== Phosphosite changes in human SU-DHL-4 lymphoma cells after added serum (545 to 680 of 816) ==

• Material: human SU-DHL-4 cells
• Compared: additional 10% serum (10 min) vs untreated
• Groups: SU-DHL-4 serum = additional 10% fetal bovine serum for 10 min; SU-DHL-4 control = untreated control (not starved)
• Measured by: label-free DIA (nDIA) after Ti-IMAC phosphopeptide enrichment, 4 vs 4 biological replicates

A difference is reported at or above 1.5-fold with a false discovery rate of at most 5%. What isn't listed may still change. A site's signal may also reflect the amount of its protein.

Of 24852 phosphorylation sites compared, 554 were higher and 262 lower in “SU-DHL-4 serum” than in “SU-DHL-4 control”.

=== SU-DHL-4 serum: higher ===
• SPECC1L S220, Cytospin-A [Q69YQ0]: 4.3-fold, 4/4 agree, q=0.04
• RPS6KA4 S196, Ribosomal protein S6 kinase alpha-4 [O75676]: 4.2-fold, 4/4 agree, q=0.03
• CTDSPL2 S28, CTD small phosphatase-like protein 2 [Q05D32]: 4.1-fold, 4/4 agree, q=0.001
• KAT6A S1090, Histone acetyltransferase KAT6A [Q92794]: 4.1-fold, 4/4 agree, q=0.02
• MLLT10 S217, Protein AF-10 [P55197]: 4-fold, 4/4 agree, q=0.02
• ATRX S729, Transcriptional regulator ATRX [P46100]: 3.9-fold, 4/4 agree, q=0.04
• SCML2 Y611, Sex comb on midleg-like protein 2 [Q9UQR0]: 3.9-fold, 4/4 agree, q=0.05
• MRNIP S79, MRN complex-interacting protein [Q6NTE8]: 3.9-fold, 4/4 agree, q=0.03
• USP34 S718, Ubiquitin carboxyl-terminal hydrolase 34 [Q70CQ2]: 3.9-fold, 4/4 agree, q=0.05
• DCTN2 S83, Dynactin subunit 2 [Q13561]: 3.8-fold, 4/4 agree, q=0.04
• PPIP5K1 S964, Inositol hexakisphosphate and diphosphoinositol-pentakisphosphate kinase 1 [Q6PFW1]: 3.8-fold, 4/4 agree, q=0.05
• MSANTD2 S32, Myb/SANT-like DNA-binding domain-containing protein 2 [Q6P1R3]: 3.8-fold, 4/4 agree, q=0.05
• PAPOLG S508, Poly(A) polymerase gamma [Q9BWT3]: 3.8-fold, 4/4 agree, q=0.04
• CASP2 S157, Caspase-2 [P42575]: 3.8-fold, 4/4 agree, q=0.0006
• KRCC1 S183, Lysine-rich coiled-coil protein 1 [Q9NPI7]: 3.7-fold, 4/4 agree, q=0.04
• CHD2 S1728, Chromodomain-helicase-DNA-binding protein 2 [O14647]: 3.7-fold, 4/4 agree, q=0.008
• CHD3 S79, Chromodomain-helicase-DNA-binding protein 3 [Q12873]: 3.7-fold, 4/4 agree, q=0.02
• EXOC1 S487, Exocyst complex component 1 [Q9NV70]: 3.7-fold, 4/4 agree, q=0.03
• THRAP3 S444, Thyroid hormone receptor-associated protein 3 [Q9Y2W1]: 3.7-fold, 4/4 agree, q=0.01
• TBX1 S327, T-box transcription factor TBX1 [O43435]: 3.7-fold, 4/4 agree, q=0.04
• CEP135 S356, Centrosomal protein of 135 kDa [Q66GS9]: 3.7-fold, 4/4 agree, q=0.003
• NELFE S368, Negative elongation factor E [P18615]: 3.7-fold, 4/4 agree, q=0.03
• ZNF142 S1674, Zinc finger protein 142 [P52746]: 3.6-fold, 4/4 agree, q=0.03
• SART1 S448, U4/U6.U5 tri-snRNP-associated protein 1 [O43290]: 3.6-fold, 4/4 agree, q=0.004
• SEC16A S1389, Protein transport protein Sec16A [O15027]: 3.6-fold, 4/4 agree, q=0.03
• PROSER3 S463, Proline and serine-rich protein 3 [Q2NL68]: 3.6-fold, 4/4 agree, q=0.05
• NELFA T277, Negative elongation factor A [Q9H3P2]: 3.6-fold, 4/4 agree, q=0.0006
• USP28 S279, Ubiquitin carboxyl-terminal hydrolase 28 [Q96RU2]: 3.6-fold, 4/4 agree, q=0.05
• PAPOLG S684, Poly(A) polymerase gamma [Q9BWT3]: 3.6-fold, 4/4 agree, q=0.0006
• MS4A1 T11, B-lymphocyte antigen CD20 [P11836]: 3.6-fold, 4/4 agree, q=0.004
• ARID3B S442, AT-rich interactive domain-containing protein 3B [Q8IVW6]: 3.5-fold, 4/4 agree, q=0.01
• DBN1 S141, Drebrin [Q16643]: 3.5-fold, 4/4 agree, q=0.007
• WDR59 Y782, GATOR2 complex protein WDR59 [Q6PJI9]: 3.5-fold, 4/4 agree, q=0.03
• GOLGB1 S2216, Golgin subfamily B member 1 [Q14789]: 3.5-fold, 4/4 agree, q=0.04
• CD99 S168, CD99 antigen [P14209]: 3.4-fold, 4/4 agree, q=0.03
• ESCO2 S223, N-acetyltransferase ESCO2 [Q56NI9]: 3.4-fold, 4/4 agree, q=0.003
• STIM2 S563, Stromal interaction molecule 2 [Q9P246]: 3.4-fold, 4/4 agree, q=0.04
• WDHD1 S374, WD repeat and HMG-box DNA-binding protein 1 [O75717]: 3.4-fold, 4/4 agree, q=0.03
• RAB33B S98, Ras-related protein Rab-33B [Q9H082]: 3.3-fold, 4/4 agree, q=0.04
• HDAC5 S53, Histone deacetylase 5 [Q9UQL6]: 3.3-fold, 4/4 agree, q=0.0006
• METTL18 S49, Histidine protein methyltransferase 1 homolog [O95568]: 3.3-fold, 4/4 agree, q=0.02
• CDT1 S73, DNA replication factor Cdt1 [Q9H211]: 3.3-fold, 4/4 agree, q=0.008
• PHIP S671, PH-interacting protein [Q8WWQ0]: 3.2-fold, 4/4 agree, q=0.04
• BRMS1 S58, Breast cancer metastasis-suppressor 1 [Q9HCU9]: 3.2-fold, 4/4 agree, q=0.003
• SIX5 S72, Homeobox protein SIX5 [Q8N196]: 3.2-fold, 4/4 agree, q=0.04
• BRCA1 S1514, Breast cancer type 1 susceptibility protein [P38398]: 3.2-fold, 4/4 agree, q=0.04
• HUWE1 T3927, E3 ubiquitin-protein ligase HUWE1 [Q7Z6Z7]: 3.2-fold, 4/4 agree, q=0.004
• TRMT10A S318, tRNA methyltransferase 10 homolog A [Q8TBZ6]: 3.1-fold, 4/4 agree, q=0.04
• BCL11A T208, BCL11 transcription factor A [Q9H165]: 3.1-fold, 4/4 agree, q=0.04
• SNAP23 T144, Synaptosomal-associated protein 23 [O00161]: 3.1-fold, 4/4 agree, q=0.05
• MAP3K5 S986, Mitogen-activated protein kinase kinase kinase 5 [Q99683]: 3.1-fold, 4/4 agree, q=0.04
• NCOR2 S152, Nuclear receptor corepressor 2 [Q9Y618]: 3.1-fold, 4/4 agree, q=0.05
• MIER1 S483, Mesoderm induction early response protein 1 [Q8N108]: 3.1-fold, 4/4 agree, q=0.005
• PAPOLG S525, Poly(A) polymerase gamma [Q9BWT3]: 3.1-fold, 4/4 agree, q=0.0005
• SGO2 S1085, Shugoshin 2 [Q562F6]: 3.1-fold, 4/4 agree, q=0.01
• CDK17 S122, Cyclin-dependent kinase 17 [Q00537]: 3.1-fold, 4/4 agree, q=0.05
• RANBP2 S948, E3 SUMO-protein ligase RanBP2 [P49792]: 3.1-fold, 4/4 agree, q=0.04
• MEF2D S121, Myocyte-specific enhancer factor 2D [Q14814]: 3-fold, 4/4 agree, q=0.001
• LIMA1 S225, LIM domain and actin-binding protein 1 [Q9UHB6]: 3-fold, 4/4 agree, q=0.01
• SBNO1 S794, Protein strawberry notch homolog 1 [A3KN83]: 3-fold, 4/4 agree, q=0.0003
• BRCA1 T710, Breast cancer type 1 susceptibility protein [P38398]: 3-fold, 4/4 agree, q=0.04
• MKI67 S3041, Proliferation marker protein Ki-67 [P46013]: 3-fold, 4/4 agree, q=0.02
• FKBP3 S34, Peptidyl-prolyl cis-trans isomerase FKBP3 [Q00688]: 3-fold, 4/4 agree, q=0.03
• ASXL2 S571, Putative Polycomb group protein ASXL2 [Q76L83]: 3-fold, 4/4 agree, q=0.01
• RBBP6 T984, E3 ubiquitin-protein ligase RBBP6 [Q7Z6E9]: 3-fold, 4/4 agree, q=0.04
• RHBDF2 S325, Inactive rhomboid protein 2 [Q6PJF5]: 3-fold, 4/4 agree, q=0.003
• RHBDF2 S328, Inactive rhomboid protein 2 [Q6PJF5]: 3-fold, 4/4 agree, q=0.003
• ATAD2 S1302, ATPase family AAA domain-containing protein 2 [Q6PL18]: 2.9-fold, 4/4 agree, q=0.0006
• LOC102724159 T746 [A0A0B4J2E5]: 2.9-fold, 4/4 agree, q=0.05
• SCRIB S23, Protein scribble homolog [Q14160]: 2.9-fold, 4/4 agree, q=0.02
• KIF18B S601, Kinesin-like protein KIF18B [Q86Y91]: 2.9-fold, 4/4 agree, q=0.03
• RAI1 S892, Retinoic acid-induced protein 1 [Q7Z5J4]: 2.9-fold, 4/4 agree, q=0.05
• PHF14 S835, PHD finger protein 14 [O94880]: 2.9-fold, 4/4 agree, q=0.003
• SENP7 S24, Sentrin-specific protease 7 [Q9BQF6]: 2.9-fold, 4/4 agree, q=0.04
• ZNF609 S470, Zinc finger protein 609 [O15014]: 2.9-fold, 4/4 agree, q=0.009
• TFEB S423, Transcription factor EB [P19484]: 2.9-fold, 4/4 agree, q=0.02
• BCL9 S104, B-cell CLL/lymphoma 9 protein [O00512]: 2.8-fold, 4/4 agree, q=0.02
• KDM1B S13, Lysine-specific histone demethylase 2 [Q8NB78]: 2.8-fold, 4/4 agree, q=0.01
• CKAP5 S1861, Cytoskeleton-associated protein 5 [Q14008]: 2.8-fold, 4/4 agree, q=0.004
• KIF18B S633, Kinesin-like protein KIF18B [Q86Y91]: 2.8-fold, 4/4 agree, q=0.02
• MDM4 T119, Protein Mdm4 [O15151]: 2.8-fold, 4/4 agree, q=0.04
• STX12 S139, Syntaxin-12 [Q86Y82]: 2.8-fold, 4/4 agree, q=0.04
• BRCA2 Y71, Breast cancer type 2 susceptibility protein [P51587]: 2.8-fold, 4/4 agree, q=0.04
• TFEB S109 and/or S114, Transcription factor EB [P19484]: 2.8-fold, 4/4 agree, q=0.001
• LRRC41 S276, Leucine-rich repeat-containing protein 41 [Q15345]: 2.8-fold, 4/4 agree, q=0.03
• ZC3H11A S761, Zinc finger CCCH domain-containing protein 11A [O75152]: 2.7-fold, 4/4 agree, q=0.007
• SASH3 S349, SAM and SH3 domain-containing protein 3 [O75995]: 2.7-fold, 4/4 agree, q=0.03
• CPAP S859, Centrosomal P4.1-associated protein [Q9HC77]: 2.7-fold, 4/4 agree, q=0.006
• ORC1 S850, Origin recognition complex subunit 1 [Q13415]: 2.7-fold, 4/4 agree, q=0.04
• HDLBP S31, Vigilin [Q00341]: 2.7-fold, 4/4 agree, q=0.05
• ZNF22 S49, Zinc finger protein 22 [P17026]: 2.7-fold, 4/4 agree, q=0.02
• PHIP S1315, PH-interacting protein [Q8WWQ0]: 2.7-fold, 4/4 agree, q=0.003
• LARP7 S300, La-related protein 7 [Q4G0J3]: 2.7-fold, 4/4 agree, q=0.0003
• THRAP3 S274, Thyroid hormone receptor-associated protein 3 [Q9Y2W1]: 2.7-fold, 4/4 agree, q=0.0006
• CDKN2AIP S131, CDKN2A-interacting protein [Q9NXV6]: 2.7-fold, 4/4 agree, q=0.04
• STK11IP S389, Serine/threonine-protein kinase 11-interacting protein [Q8N1F8]: 2.6-fold, 4/4 agree, q=0.05
• CHD7 S2533, Chromodomain-helicase-DNA-binding protein 7 [Q9P2D1]: 2.6-fold, 4/4 agree, q=0.04
• ARK2N S69, Protein ARK2N [Q96B23]: 2.6-fold, 4/4 agree, q=0.03
• DPYSL2 S428, Dihydropyrimidinase-related protein 2 [Q16555]: 2.6-fold, 4/4 agree, q=0.04
• EIF4EBP3 T56, Eukaryotic translation initiation factor 4E-binding protein 3 [O60516]: 2.6-fold, 4/4 agree, q=0.04
• KANSL1 T1022, KAT8 regulatory NSL complex subunit 1 [Q7Z3B3]: 2.5-fold, 4/4 agree, q=0.02
• RBBP8 S379, DNA endonuclease RBBP8 [Q99708]: 2.5-fold, 4/4 agree, q=0.02
• PDS5B S1361, Sister chromatid cohesion protein PDS5 homolog B [Q9NTI5]: 2.5-fold, 4/4 agree, q=0.05
• RREB1 S175, Ras-responsive element-binding protein 1 [Q92766]: 2.5-fold, 4/4 agree, q=0.03
• LCP1 S5, Plastin-2 [P13796]: 2.5-fold, 4/4 agree, q=0.02
• EWSR1 S286, RNA-binding protein EWS [Q01844]: 2.5-fold, 4/4 agree, q=0.04
• GON4L S1268, GON-4-like protein [Q3T8J9]: 2.5-fold, 4/4 agree, q=0.05
• ZNF318 S527, Zinc finger protein 318 [Q5VUA4]: 2.5-fold, 4/4 agree, q=0.02
• LRSAM1 S243, E3 ubiquitin-protein ligase LRSAM1 [Q6UWE0]: 2.4-fold, 4/4 agree, q=0.02
• PHF2 Y904, Lysine-specific demethylase PHF2 [O75151]: 2.4-fold, 4/4 agree, q=0.04
• THOC5 T328, THO complex subunit 5 [Q13769]: 2.4-fold, 4/4 agree, q=0.03
• SPTBN2 S2171, Spectrin beta chain, non-erythrocytic 2 [O15020]: 2.4-fold, 4/4 agree, q=0.01
• PIK3R4 S853, Phosphoinositide 3-kinase regulatory subunit 4 [Q99570]: 2.4-fold, 4/4 agree, q=0.05
• SLC39A11 S125, Zinc transporter ZIP11 [Q8N1S5]: 2.4-fold, 4/4 agree, q=0.003
• ZNF335 S418, Zinc finger protein 335 [Q9H4Z2]: 2.4-fold, 4/4 agree, q=0.01
• RC3H1 S863, Roquin-1 [Q5TC82]: 2.4-fold, 4/4 agree, q=0.04
• MPLKIP S133, M-phase-specific PLK1-interacting protein [Q8TAP9]: 2.4-fold, 4/4 agree, q=0.04
• RBMX S280, RNA-binding motif protein, X chromosome [P38159]: 2.4-fold, 4/4 agree, q=0.03
• RNF169 S693, E3 ubiquitin-protein ligase RNF169 [Q8NCN4]: 2.4-fold, 4/4 agree, q=0.004
• SHC1 Y427, SHC-transforming protein 1 [P29353]: 2.4-fold, 4/4 agree, q=0.03
• DMXL1 S918, DmX-like protein 1 [Q9Y485]: 2.4-fold, 4/4 agree, q=0.04
• NUDCD2 Y145, NudC domain-containing protein 2 [Q8WVJ2]: 2.3-fold, 4/4 agree, q=0.02
• NKAP S375, NF-kappa-B-activating protein [Q8N5F7]: 2.3-fold, 4/4 agree, q=0.03
• FNTB S3, Protein farnesyltransferase subunit beta [P49356]: 2.3-fold, 4/4 agree, q=0.04
• ENTR1 S247, Endosome-associated-trafficking regulator 1 [Q96C92]: 2.3-fold, 4/4 agree, q=0.04
• WDR33 S1279, pre-mRNA 3' end processing protein WDR33 [Q9C0J8]: 2.3-fold, 4/4 agree, q=0.01
• PLEKHG1 S587, Pleckstrin homology domain-containing family G member 1 [Q9ULL1]: 2.3-fold, 4/4 agree, q=0.02
• USP24 S1371, Ubiquitin carboxyl-terminal hydrolase 24 [Q9UPU5]: 2.3-fold, 4/4 agree, q=0.05
• PYGO2 S48, Pygopus homolog 2 [Q9BRQ0]: 2.3-fold, 4/4 agree, q=0.03
• ARFGAP3 S451, ADP-ribosylation factor GTPase-activating protein 3 [Q9NP61]: 2.3-fold, 4/4 agree, q=0.05
• PATL1 S184, Protein PAT1 homolog 1 [Q86TB9]: 2.2-fold, 4/4 agree, q=0.03
• LRRC47 S520, Leucine-rich repeat-containing protein 47 [Q8N1G4]: 2.2-fold, 4/4 agree, q=0.03
• LILRB1 S582, Leukocyte immunoglobulin-like receptor subfamily B member 1 [Q8NHL6]: 2.2-fold, 4/4 agree, q=0.01
• DNAJC2 S49, DnaJ homolog subfamily C member 2 [Q99543]: 2.2-fold, 4/4 agree, q=0.03
• MRTFA S511, Myocardin-related transcription factor A [Q969V6]: 2.2-fold, 4/4 agree, q=0.01
• FOXO3 S7, Forkhead box protein O3 [O43524]: 2.2-fold, 4/4 agree, q=0.02